== Rattus norvegicus Pnmal2 (Protein Pnmal2) ==

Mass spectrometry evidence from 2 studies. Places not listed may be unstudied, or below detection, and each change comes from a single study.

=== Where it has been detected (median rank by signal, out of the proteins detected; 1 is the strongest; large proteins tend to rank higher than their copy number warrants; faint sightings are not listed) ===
neurointermediate lobe of pituitary  no. 1400 of 7800 (1 study)

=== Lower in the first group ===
rat INS-1E insulinoma cells | thapsigargin 200 nM (16 h) vs untreated | 3.2× (n=2)
rat INS-1E insulinoma cells | thapsigargin 200 nM (24 h) vs untreated | 4.4× (n=2)